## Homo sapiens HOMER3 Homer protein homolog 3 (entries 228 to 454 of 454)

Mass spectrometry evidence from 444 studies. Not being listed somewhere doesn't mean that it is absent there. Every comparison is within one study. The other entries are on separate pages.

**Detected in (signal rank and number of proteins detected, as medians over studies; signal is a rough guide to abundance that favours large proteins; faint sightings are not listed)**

- cholangiocytes; no. 3900 of 7500 (1 study)
- DKFZ-BT66 cells; no. 3400 of 5700 (1 study)
- Merkel cell carcinoma xenograft tumor (Homo sapiens with Mus musculus); no. 4700 of 11000 (1 study)
- Huh7 cells; no. 4100 of 8200 (5 studies, 3400 to 5200)
- colon cancer cells; no. 3600 of 6100 (1 study)
- HBEC3-KT cells; no. 3100 of 4600 (1 study)
- glioblastoma cells; no. 3900 of 7200 (3 studies, 3700 to 5000)
- iPSC-derived myoblasts; no. 3500 of 5700 (1 study)
- RC-K8 cells; no. 4100 of 7800 (1 study)
- osteoblasts; no. 3900 of 7100 (1 study)
- granulosa cells; no. 3300 of 5200 (2 studies, 2700 to 3900)
- OVCAR-3 cells; no. 4300 of 8700 (2 studies, 3600 to 5000)
- KCNR cells; no. 4300 of 8700 (1 study)
- LS180 cells; no. 4900 of 11000 (1 study)
- OECM-1 cells; no. 3800 of 6700 (1 study)
- PC-3 cells; no. 4000 of 7200 (4 studies, 2300 to 4400)
- HEK293 cells; no. 4700 of 9900 (2 studies, 4600 to 4800)
- proximal tubular epithelial cells; no. 3700 of 6400 (1 study)
- cultured breast cell line; no. 4000 of 6900 (1 study)
- VL-17A cells; no. 3700 of 6100 (1 study)
- NCI-H292 cells; no. 3700 of 6000 (1 study)
- cancer-associated fibroblasts; no. 3900 of 6700 (2 studies, 3400 to 4500)
- iPSC-derived endothelial cells; no. 3900 of 6700 (1 study)
- choroid plexus organoids; no. 3800 of 6300 (1 study)
- pancreatic cancer cells; no. 4000 of 7000 (2 studies, 3900 to 4200)
- SH-SY5Y cells; no. 4500 of 8600 (8 studies, middle half 3900 to 4700)
- iPSC-derived cardiomyocytes; no. 4500 of 8800 (2 studies, 3600 to 5500)
- HFF-1 cells (Homo sapiens with Human betaherpesvirus 5); no. 3500 of 5100 (1 study)
- skin; no. 3500 of 5200 (1 study)
- bone marrow mesenchymal stromal cells; no. 3700 of 5800 (1 study)
- cultured adipocytes; no. 3800 of 6000 (1 study)
- SUM159PT cells; no. 3700 of 5600 (4 studies, 2700 to 4000)
- AC16 cells; no. 3900 of 6500 (2 studies, 3800 to 4100)
- MDA-MB-231-LM2 cells; no. 3700 of 5600 (1 study)
- head and neck squamous cell carcinoma tumor; no. 4700 of 9200 (1 study)
- MFM223 and MDA-MB-231 cells; no. 4100 of 6900 (1 study)
- esophagus; no. 3800 of 6000 (1 study)
- AML blasts; no. 3500 of 5000 (1 study)
- pancreatic neuroendocrine neoplasm; no. 4200 of 7000 (1 study)
- U251 cells; no. 4100 of 6600 (2 studies, 3100 to 5200)
- BT-474 cells; no. 4500 of 7700 (2 studies, 3800 to 5200)
- cardiac organoids; no. 4100 of 6600 (1 study)
- MIA PaCa-2 cells; no. 4200 of 6800 (5 studies, 2300 to 4400)
- PANC-1 cells; no. 4300 of 7200 (4 studies, 3800 to 4900)
- pancreas; no. 4100 of 6400 (1 study)
- A549 cells (Homo sapiens with Influenza A virus); no. 4800 of 8800 (2 studies, 3800 to 5800)
- DLD-1 cells; no. 5000 of 9300 (2 studies, 4800 to 5200)
- SNU-C5 cells (Homo sapiens with Escherichia coli); no. 5000 of 9100 (1 study)
- peripheral blood leukemia cells; no. 3900 of 5700 (2 studies)
- SNU-C5 cells; no. 4700 of 8000 (1 study)
- Ewing sarcoma cells; no. 4500 of 7300 (1 study)
- peripheral blood mononuclear cells; no. 4100 of 5900 (1 study)
- OVCAR-8 cells; no. 4100 of 6000 (1 study)
- tumor; no. 4200 of 6200 (1 study)
- HAP1 cells; no. 4500 of 7200 (3 studies, 4500 to 4900)
- left ventricle; no. 4400 of 6700 (2 studies, 3800 to 4900)
- SW620 cells; no. 4700 of 7900 (1 study)
- hepatic stellate cells; no. 4300 of 6400 (1 study)
- SW1990 cells; no. 4500 of 7000 (1 study)
- skin tumor; no. 4400 of 6500 (1 study)
- NCI-H2030 cells; no. 4300 of 6200 (1 study)
- prostate cancer cells; no. 5400 of 9600 (1 study)
- induced pluripotent stem cells; no. 4900 of 8000 (4 studies, 4400 to 5400)
- cancer cell lines; no. 4700 of 7300 (1 study)
- HepG2 cells; no. 4900 of 7700 (4 studies, 4500 to 5600)
- articular chondrocytes; no. 4700 of 7200 (1 study)
- white matter; no. 4600 of 6900 (1 study)
- LNCaP cells; no. 4900 of 7700 (2 studies, 3800 to 6000)
- LM2 cells; no. 4800 of 7400 (1 study)
- OV81.2 cells; no. 4800 of 7200 (1 study)
- Mast97 cells; no. 5300 of 8700 (1 study)
- 22Rv1 cells; no. 4900 of 7300 (1 study)
- MAST109 cells; no. 5300 of 8700 (1 study)
- Jurkat cells; no. 5000 of 7500 (3 studies, 4700 to 5400)
- SW480 cells; no. 5100 of 7900 (1 study)
- gastric cancer cell lines; no. 5000 of 7500 (1 study)
- ovarian tumor; no. 5300 of 8100 (2 studies, 4500 to 6000)
- PSN1 cells; no. 5500 of 8900 (1 study)
- D283 Med cells; no. 5900 of 9600 (1 study)
- SK-MEL-28 cells; no. 6300 of 11000 (1 study)
- cultured cancer cells; no. 5600 of 8300 (1 study)
- KYSE-270 cells; no. 5600 of 8300 (1 study)

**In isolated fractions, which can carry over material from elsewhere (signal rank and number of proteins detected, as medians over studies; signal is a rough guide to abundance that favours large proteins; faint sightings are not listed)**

- IMR-90 cells, soluble fraction; no. 1400 of 7100 (1 study)
- retinal pigment epithelium, mitochondria-enriched fraction; no. 1200 of 4100 (1 study)
- fibroblasts, cytosol (Homo sapiens with Murine respirovirus); no. 1600 of 5900 (1 study)
- fibroblasts, organelles; no. 1800 of 6700 (1 study)
- fibroblasts, cytosol; no. 1700 of 6100 (1 study)
- fibroblasts, organelles (Homo sapiens with Murine respirovirus); no. 1900 of 6700 (1 study)

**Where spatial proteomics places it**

- cytosol, including cytoskeleton; HCC827 cells, NCI-H322 cells
- nucleus (UniProt gives cytoplasm and postsynaptic density); iNeurons, CFBE41o- cells

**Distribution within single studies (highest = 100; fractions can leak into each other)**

- pleura cancer cell lines 100, thyroid cancer cells 89, kidney cancer cell lines 88, urinary tract cancer cells 86, down to large intestine cancer cell lines 34
- HCC1187 cells 100, HCC1954 cells 97, BT-549 cells 77, HCC1569 cells 69, down to LCC2 cells 36
- HCC1143 cells 100, MDA-MB-157 cells 76, BT-20 cells 68, SUM149PT cells 59, down to CAL-51 cells 26
- MDA-MB-468 cells 100, BT-549 cells 59, HCC1599 cells 59, HCC1937 cells 51, down to MDA-MB-453 cells 34
- foreskin fibroblasts 100, embryoid bodies 55, induced pluripotent stem cells 28
- RKO cells 100, induced pluripotent stem cells 41, HT-29 cells 11
- foreskin fibroblasts 100, embryoid bodies 56, embryonic stem cells 42
- foreskin fibroblasts 100, embryonic stem cells 43, embryoid bodies 32
- ML-2 cells 100, PL-21 cells 56, MOLM-13 cells 45, NB4 cells 44, down to SET-2 cells 6
- A375 cells 100, SK-MEL-1 cells 89, SK-MEL-3 cells 84, G-361 cells 80, down to SH-4 cells 48
- TMD5 cells 100, RCH-ACV cells 94, HPB-ALL cells 88, Kasumi-10 cells 88, down to CCRF-SB cells 20
- CAL-33 cells 100, SK-N-AS cells 85, Jurkat cells 31, HEK293T cells 12
- RPE1 cells 100, U2OS cells 47, HCT116 cells 31, HEK293T cells 11
- PH5CH hepatocytes 100, SNU-182 cells 100, SNU-387 cells 98, Hep3B cells 68, down to HuH-1 cells 2
- NCI-H1975 cells 100, SK-MEL-147 cells 75, A431 cells 73, BLM cells 66, down to K562 cells 9
- U266 cells extracellular vesicles 100, MM.1S cells extracellular vesicles 2, H929 cells extracellular vesicles 2
- Panc 10.05 cells 100, MIA PaCa-2 cells 99, PANC-1 cells 44, SW1990 cells 30, down to HPAC cells 9
- SNU-182 cells 100, PH5CH cells 100, SNU-387 cells 99, Hep3B cells 69, down to HuH-1 cells 2
- NOMO-1 cells 100, MOLM-16 cells 4, K562 cells 2

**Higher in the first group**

- human BT-549 breast cancer cells vs human MCF-10A breast epithelial cells; BT-549 triple-negative breast cancer cells vs non-tumorigenic MCF-10A cells: 1.9-fold (n=9)
- embryoid bodies differentiated from human hi12 iPSCs vs human hi12 induced pluripotent stem cells; embryoid bodies vs iPSCs: 1.9-fold (n=3)
- embryoid bodies differentiated from human H9 embryonic stem cells vs human H9 embryonic stem cells; embryoid body differentiation vs undifferentiated stem cells: 1.3-fold (n=3)
- human HaCaT keratinocyte cell pellets; IL-1β vs vehicle control: 1.5-fold (n=5)
- human HEK293 Flp-In T-REx cells with tetracycline-induced KRAS-APEX2 fusion; KRAS G13D vs wild-type KRAS expression: 1.8-fold (n=3)
- human HEK293 cells; cycloheximide (100 µg/ml, 24 h) vs DMSO: 1.4-fold (n=3)
- human HEK293 cells; CC-885 (1 µM, 24 h) vs DMSO: 1.5-fold (n=3)
- human HEK293 cells; COX6B1 knockout vs wild type: 2.4-fold (n=3)
- human HEK293 cells; ATP5F1B knockout vs wild type: 2.1-fold (n=3)
- human HEK293T cells; chronic heat stress 39 °C for 4 days vs 37 °C, Hsp90β knockout: 1.7-fold (n=3)
- human HL-60 acute myeloid leukemia cells; venetoclax-azacitidine resistant subline vs parental: 2-fold (n=4)
- human hiPSC-derived Ngn2-induced neurons vs human hiPSCs; Ngn2-induced neurons (18 days) vs hiPSCs: 5-fold (n=2)
- human iPSC-derived NGN2-induced glutamatergic neurons; differentiation time point 10 vs time point 1: 5.5-fold (n=2)
- H9 human embryonic stem cells differentiating into induced neurons by NGN2 induction; day 1 vs day 0 of neuronal differentiation: 1.7-fold (n=2)
- H9 human embryonic stem cells differentiating into induced neurons by NGN2 induction; day 2 vs day 0 of neuronal differentiation: 4-fold (n=2)
- H9 human embryonic stem cells differentiating into induced neurons by NGN2 induction; day 4 vs day 0 of neuronal differentiation: 7-fold (n=2)
- H9 human embryonic stem cells differentiating into induced neurons by NGN2 induction; day 6 vs day 0 of neuronal differentiation: 10-fold (n=2); this study has 3 more such comparisons
- human iPSC-derived cells carrying doxycycline-inducible NGN2, cultured feeder-free; day 7 of neuronal induction vs undifferentiated iPSCs: 6.3-fold (n=3)
- human iPSC-derived cells carrying doxycycline-inducible NGN2, cultured feeder-free; day 14 of neuronal induction vs undifferentiated iPSCs: 5.1-fold (n=3)
- human induced pluripotent stem cells differentiated into keratinocytes in culture; day 17 of differentiation vs day 0: 1.6-fold (n=5)
- human KOLF2.1J iPSCs differentiated into neurons in culture; day 3 of neuronal differentiation vs undifferentiated iPSCs: 20-fold (n=5)
- human KOLF2.1J iPSCs differentiated into neurons in culture; day 7 of neuronal differentiation vs undifferentiated iPSCs: 29-fold (n=5)
- human KOLF2.1J iPSCs differentiated into neurons in culture; day 10 of neuronal differentiation vs undifferentiated iPSCs: 25-fold (n=5)
- human KOLF2.1J iPSCs differentiated into neurons in culture; day 14 of neuronal differentiation vs undifferentiated iPSCs: 18-fold (n=5); this study has 2 more such comparisons
- human NGN3-inducible iPSC-derived neurons (NGN3m line) differentiated in culture; day 3 vs day 0 of doxycycline-induced NGN3 differentiation: 28-fold (n=3)
- human NGN3-inducible iPSC-derived neurons (NGN3m line) differentiated in culture; day 5 vs day 0 of doxycycline-induced NGN3 differentiation: 64-fold (n=3)
- human NGN3-inducible iPSC-derived neurons (NGN3m line) differentiated in culture; day 5 vs day 3 of doxycycline-induced NGN3 differentiation: 2-fold (n=3)
- human K029A melanoma cells; chronic BRAF-inhibitor resistant vs parental, both DMSO-treated: 5.6-fold (n=3)
- lysosomes isolated by Lyso-IP from human K562 CRISPRi cells (total lysosomal extract); MYLIP knockdown vs non-targeting control: 1.7-fold (n=3)
- immortalized human KM155C25 skeletal muscle satellite cells; differentiation day 4 (96 h) vs proliferating myoblasts (day -1): 1.4-fold (n=3)
- human LUHMES cells differentiated towards neurons in culture; day 15 of differentiation vs day 0, wild type: quantified only in WT day 15 (n=3)
- human MCF10A cells; TGF-β1 (10 days) vs untreated: 1.4-fold (n=2)
- human MCF-7 breast cancer cells; 3T3-L1A-derived extracellular vesicles (2 µg/ml, 48 h) vs untreated: 2.1-fold (n=9)
- human MO3.13 oligodendroglial cell line; PMA (96 h) vs untreated: 2.3-fold (n=3)
- human MO3.13 oligodendroglial cell line; PMA vs untreated: 2.2-fold (n=3)
- human OCI-Ly8 diffuse large B cell lymphoma cells; DOT1L inhibitor plus EZH2 inhibitor vs DMSO: quantified only in Combination (n=4)
- human PaTu-8902 pancreatic cancer cells; 5 uM brequinar (24 h) vs DMSO: 1.4-fold (n=3)
- human ReNcell neural stem cells differentiated into neurons; day 18 vs day 0 of neuronal induction, 2D culture: 1.4-fold (n=2)
- human SH-SY5Y neuroblastoma cells; heterozygous USP7 knockout vs wild type, undifferentiated: 3-fold (n=3)
- human SH-SY5Y neuroblastoma cells; heterozygous USP7 knockout vs wild type, differentiated: 2.1-fold (n=3)
- human SH-SY5Y neuroblastoma cells; differentiated vs undifferentiated, wild type: 2.4-fold (n=3)
- human SH-SY5Y neuroblastoma cells; FT671 vs DMSO, undifferentiated: 2.2-fold (n=3)
- human SH-SY5Y neuroblastoma cells; retinoic acid then retinoic acid plus TPA in 10% FBS for 6 days vs undifferentiated: 2-fold (n=3)
- human SH-SY5Y neuroblastoma cells; retinoic acid then retinoic acid plus TPA in 3% FBS for 6 days vs undifferentiated: 1.8-fold (n=3)
- human pluripotent stem cells differentiating into cerebral organoids; 8 days vs 0 min of differentiation: 1.7-fold (n=4)
- human SW620 colorectal adenocarcinoma cells vs human SW480 colorectal adenocarcinoma cells; SW620 vs SW480 cells: 1.3-fold (n=3)
- human U251 glioblastoma cells under continuous temozolomide treatment; temozolomide for 6 days vs untreated: 1.7-fold (n=5)
- human U251 glioblastoma cells under continuous temozolomide treatment; temozolomide for 10 days vs untreated: 1.5-fold (n=5)
- extracellular vesicles from human U266 multiple myeloma cells vs extracellular vesicles from human MM.1s multiple myeloma cells; U266 EVs vs MM.1s EVs: 42-fold (n=3)

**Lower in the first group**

- human 22Rv1 prostate cancer cells vs human RWPE-1 benign prostate epithelial cells; 22Rv1 prostate cancer cells vs benign RWPE-1 cells, both in MEM: 2-fold (n=3)
- human A375 melanoma cells; CR-1-31-B (10 nM, 36 h) vs DMSO: 1.6-fold (n=4)
- BRAF-inhibitor-resistant human A375R melanoma cells selected with PLX4032; CR-1-31-B (10 nM, 36 h) vs DMSO: 1.7-fold (n=4)
- differentiated epithelial cells of human colon organoids grown in vitro vs stem cells of human colon organoids grown in vitro; differentiated cells vs stem cells: 2.2-fold (n=3)
- adipocytes differentiated in culture from stromal vascular fraction cells of human subcutaneous adipose tissue; rosiglitazone vs solvent control: 2.8-fold (n=7)
- embryoid bodies differentiated from human HS980 embryonic stem cells vs human HS980 embryonic stem cells; embryoid body differentiation vs undifferentiated stem cells: 1.3-fold (n=3)
- human HCT116 colorectal cancer cells; BRG1 knockout after 8 months vs early time point: 1.4-fold (n=2)
- human HEK293T cells; chronic heat stress 39 °C for 1 day vs 37 °C, wild type: 2.2-fold (n=3)
- human HEK293T cells; chronic heat stress 39 °C for 1 day vs 37 °C, Hsp90α knockout: 1.5-fold (n=3)
- human HFF-1 foreskin fibroblasts; HCMV infection (72 h) vs mock, in wild-type cells: 1.5-fold (n=4)
- human HFF-1 foreskin fibroblasts; HCMV infection (48 h) vs mock, in ZAP knockout cells: 1.5-fold (n=4)
- human Huh7 cells; 10 µM DUBTAC A1 (48 h) vs DMSO: 1.6-fold (n=3)
- human induced pluripotent stem cells 201B7 vs human dermal fibroblasts HDF1388 in culture; iPSC 201B7 vs parental dermal fibroblasts: 2.2-fold (n=3)
- human Ff-I01 iPSCs differentiated into hepatocyte-like cells in 2D culture; day 21 of differentiation vs day 0 iPSCs: 1.8-fold (n=3)
- lysosomes isolated by Lyso-IP from human K562 CRISPRi cells (total lysosomal extract); ATP6V1E1 knockdown vs non-targeting control: 1.4-fold (n=3)
- fresh-frozen tumour tissue from patients with liver or bile duct cancers; hepatocellular carcinoma vs intrahepatic cholangiocarcinoma on normal liver: 16-fold (n=6)
- human MCF7 breast cancer cells; STARD7 shRNA knockdown vs control shRNA: 1.5-fold (n=3)
- human MCF7 breast cancer cells; long-term estrogen-deprived (LTED) cells in their own estrogen-free medium vs parental cells in normal medium: 2-fold (n=3)
- human MCF7 breast cancer cells; tamoxifen-resistant (TAMR) cells with 4-hydroxytamoxifen vs parental cells in normal medium: 1.5-fold (n=3)
- human MCF7 breast cancer cells; long-term estrogen deprivation vs parental regular medium: 1.8-fold (n=3)
- in vitro polarized macrophages derived from blood monocytes of healthy donors; M1 polarization (LPS + IFN-gamma) vs M2 polarization (IL-4 + IL-13): 1.9-fold (n=3)
- pancreatic cells differentiated in vitro from human embryonic stem cell line HUES8; day 59 duct-like organoids vs day 13 pancreatic progenitors: 3-fold (n=3)
- in vitro differentiated human SGBS adipocytes; rosiglitazone vs DMSO (8 days): 1.6-fold (n=3)
- in vitro differentiated human SGBS adipocytes; 10 µM TBBPS vs DMSO (8 days): 1.7-fold (n=4)
- in vitro differentiated human SGBS adipocytes; 10 µM TCBPS vs DMSO (8 days): 1.6-fold (n=4)
- patient-derived SU-DIPGXIII diffuse midline glioma cells; FB23-2 (8 µM, 24 h) vs DMSO: 1.9-fold (n=3)
- culture supernatant of human THP-1 cells; TNF plus cycloheximide (24 h) vs before treatment: 1.8-fold (n=4)
- PMA-differentiated human THP-1 macrophages vs human THP-1 cells; PMA-differentiated M0 macrophages vs undifferentiated THP-1 monocytes: 1.9-fold (n=3)
- human naive pluripotent stem cells differentiated in 2D culture toward trophectoderm; 2% DMSO vs N2B27 medium without DMSO: 2.2-fold
- chromatin fraction of human U2OS ARH3 knockout cells; olaparib vs DMSO, both ARH3 knockout with 90 min H2O2: 1.6-fold (n=4)

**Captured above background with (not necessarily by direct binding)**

- glutathione-Sepharose pull-downs from human 293T cell lysate; GST-Spike tail (1237-1273) pull-down vs GST alone: quantified only in Full tail (n=3)
- streptavidin pull-downs of biotinylated proteins from human RKO cells expressing TurboID-TRIM52 vs streptavidin pull-downs of biotinylated proteins from human RKO cells expressing TurboID-EGFP; TurboID-TRIM52 pull-down vs TurboID-EGFP pull-down, both untreated: quantified only in TRIM52 untreated (n=3)

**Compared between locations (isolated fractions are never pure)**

- Homo sapiens A549 cells; late vs early endosomes, infected without amphotericin B: 2.5-fold lower (n=3)
- Homo sapiens; fibroblasts vs iPSCs: 3.4-fold higher (n=3)
- Homo sapiens; foreskin fibroblasts vs H9 embryonic stem cells: 2.4-fold higher (n=3)
- Homo sapiens; foreskin fibroblasts vs HS980 embryonic stem cells: 2.3-fold higher (n=3)
- Homo sapiens; HepG2 cells vs PH5CH hepatocytes: 4.2-fold lower (n=3)
- Homo sapiens; HUVECs vs iPSCs: 4.1-fold higher (n=3)
- Homo sapiens iPSC-derived cortical neurons; neurites vs somata, wild-type ZNF804A: 2.6-fold higher (n=5)
- sorted cells of the IDH1-mutant astrocytoma-derived line LGG275 after growth factor withdrawal; CD44-negative GLAST-negative oligodendrocyte-like cells vs CD44-positive GLAST-positive astrocyte-like cells: 2.1-fold higher (n=3)
- human neural stem cells; nucleus vs cytosol: 1.5-fold higher (n=4)
- Homo sapiens; hSYN1::dTomato+ neurons vs SOX2::EGFP+ progenitors at day 90: 1.4-fold lower (n=3)
- Homo sapiens; hSYN1::dTomato+ neurons vs SOX2::EGFP+ progenitors at day 120: 1.3-fold lower (n=3)
- Homo sapiens; RKO cells vs iPSCs: 2.4-fold higher (n=3)
- Homo sapiens; skull vs pelvis: 5-fold higher (n=15)

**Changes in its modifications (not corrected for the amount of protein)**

- S120 phosphorylation (Q9NSC5): human BT-474 cells; 10% serum (10 min) vs untreated: 2-fold lower (n=4)
- S141 phosphorylation (Q9NSC5): human cardiac myocytes (HCM) in culture; 10% serum (10 min) vs untreated: 9.4-fold higher (n=4)
- S159 phosphorylation (Q9NSC5): human HaCaT cells; 10% serum (10 min) vs untreated: 2.2-fold higher (n=4)
- S159 phosphorylation (Q9NSC5): human foreskin fibroblast HFF-1 cells; monkeypox virus infection (12 h) vs mock: 2-fold higher (n=5)
- S159 phosphorylation (Q9NSC5): human PANC-1 pancreatic carcinoma cells; vvDD-IL2 vaccinia virus infection vs mock: 1.4-fold higher (n=4)
- S159 phosphorylation (Q9NSC5): human retinal pigment epithelial cells; okadaic acid vs untreated: 1.5-fold higher (n=3)
- S159 phosphorylation (Q9NSC5): human skin-derived mast cells cultured from skin; SCF (8 min) vs untreated: 2.6-fold higher (n=3)
- S159 phosphorylation (Q9NSC5): human skin-derived mast cells cultured from skin; SCF (30 min) vs untreated: 2.7-fold higher (n=3)
- S159 phosphorylation (Q9NSC5): human skin-derived mast cells cultured from foreskin tissue; SCF (8 min) vs untreated: 2.6-fold higher (n=3)
- S159 phosphorylation (Q9NSC5): human skin-derived mast cells cultured from foreskin tissue; SCF (30 min) vs untreated: 2.7-fold higher (n=3)
- S159 phosphorylation (Q9NSC5): CMAS knockout THP-1 macrophages stimulated with LPS; lipid-tethered Siglec-9 glycopolypeptide vs vehicle, both with LPS for 5 min: 1.7-fold higher (n=3)
- S256 phosphorylation (Q9NSC5): human HaCaT cells; 10% serum (10 min) vs untreated: 1.6-fold lower (n=4)
- S256 phosphorylation (Q9NSC5): human HCT116 cells; Salmonella infection (2 h) vs uninfected: 1.5-fold higher (n=3)
- S256 phosphorylation (Q9NSC5): human HCT116 cells; Salmonella infection for 2 h vs 30 min: 1.8-fold higher (n=3)
- S256 phosphorylation (Q9NSC5): human OVCAR-8 ovarian cancer cells; brigatinib (2.5 µM, 1 h) vs untreated: 1.7-fold lower (n=3)
- S256 phosphorylation (Q9NSC5): human OVCAR-8 ovarian cancer cells; brigatinib (2.5 µM, 24 h) vs untreated: 1.8-fold lower (n=3)
- S256 phosphorylation (Q9NSC5): human PANC-1 pancreatic carcinoma cells; vvDD-IL2 vaccinia virus infection vs mock: 1.8-fold lower (n=4)
- S256 phosphorylation (Q9NSC5): human retinal pigment epithelial cells; USP7 inhibitor (4 h) vs untreated: 1.6-fold higher (n=2)
- S256 phosphorylation (Q9NSC5): human retinal pigment epithelial cells; okadaic acid vs untreated: 1.4-fold higher (n=3)
- S256 phosphorylation (Q9NSC5): human pluripotent stem cells differentiating into cerebral organoids; 4 days vs 0 min of differentiation: 2.2-fold higher (n=4)
- S256 phosphorylation (Q9NSC5): human pluripotent stem cells differentiating into cerebral organoids; 8 days vs 0 min of differentiation: 2.9-fold higher (n=4)
- S256 phosphorylation (Q9NSC5): human U251 glioblastoma cells; 10 µM ALGERNON (72 h) vs untreated: 1.9-fold lower (n=4)
- T243 phosphorylation (Q9NSC5): human pluripotent stem cells differentiating into cerebral organoids; 8 days vs 0 min of differentiation: 6.1-fold higher (n=4)
- T243 phosphorylation (Q9NSC5): human U937 cells (control clones); TNF (3 h) vs DMSO vehicle: 3.1-fold higher (n=7)